**Polar anionic metabolites in white adipose tissue of sedentary adult female F344 rats**

White adipose tissue was taken from 6-month-old female Fischer 344 rats that served as sedentary controls in an 8-week endurance treadmill training study. To match the handling of the trained animals, the controls were placed on a stationary treadmill for 15 minutes a day, 5 days a week. Ion-pair reversed-phase chromatography in negative mode is suited to charged, polar metabolites such as nucleotides, sugar phosphates, cofactors and organic acids.

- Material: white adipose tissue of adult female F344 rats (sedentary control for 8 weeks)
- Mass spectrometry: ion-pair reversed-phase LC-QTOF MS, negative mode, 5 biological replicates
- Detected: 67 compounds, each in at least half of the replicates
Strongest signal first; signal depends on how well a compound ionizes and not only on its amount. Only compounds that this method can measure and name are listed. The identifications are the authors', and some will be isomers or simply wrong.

- Glutathione disulfide
- UDP-N-acetylglucosamine
- NAD+
- Taurine
- UDP-glucose
- Glutathione
- AMP
- ATP
- ADP
- Glutamine
- Hexose phosphate
- N-Acetylglucosamine 1-phosphate
- Hexose
- Leucine or Isoleucine
- Glucose
- UMP
- Tryptophan
- Valine
- Glutamic acid
- Lactic acid
- Leucine
- Tyrosine
- UTP
- Alanine
- Phosphocreatine
- Sedoheptulose 7-phosphate
- UDP-glucuronic acid
- NADH
- Inosine
- Creatine
- FAD
- Isoleucine
- UDP
- Fructose 6-phosphate
- Pentose phosphate
- Glycerol 3-phosphate
- Threonine
- Adenosine
- NADP+
- Xanthine
- Methionine
- Pyruvic acid
- Aspartic acid
- GMP
- Pantothenic acid
- Phenylalanine
- Citrulline
- Proline
- CMP
- Citric acid or Isocitric acid
- Asparagine
- Acetyl-CoA
- GDP
- Ornithine
- Histidine
- Ribose 5-phosphate
- Hypoxanthine
- Malic acid
- Phosphoserine
- Deoxyuridine
- Gluconic acid
- Fructose 1,6-bisphosphate
- Succinic acid
- NADPH
- Fumaric acid
- 2-Phosphoglyceric acid or 3-Phosphoglyceric acid
- 6-Phosphogluconic acid

Glutathione disulfide ranks above reduced glutathione. Part of the disulfide can form by oxidation during tissue handling and extraction, so this balance may not reflect the redox state in living fat. The nucleotide sugars UDP-N-acetylglucosamine and UDP-glucose, which feed protein glycosylation and glycogen synthesis, sit near the top along with NAD+ and taurine, though signal intensity also depends on how readily each compound ionizes.